**Toxoplasma gondii Transmembrane protein (TGGT1_258870B)**

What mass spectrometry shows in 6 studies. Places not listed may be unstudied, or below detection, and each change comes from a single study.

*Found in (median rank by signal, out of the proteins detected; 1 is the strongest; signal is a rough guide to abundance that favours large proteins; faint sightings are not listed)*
- cultured cells; no. 700 of 2600 (1 study)
- tachyzoites; no. 1200 of 4400 (3 studies, 1100 to 1200)

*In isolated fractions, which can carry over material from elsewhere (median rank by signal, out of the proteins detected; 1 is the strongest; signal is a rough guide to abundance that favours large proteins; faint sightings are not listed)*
- tachyzoites, exosomes; no. 54 of 320 (1 study)
- tachyzoites, cytoskeleton; no. 130 of 980 (1 study)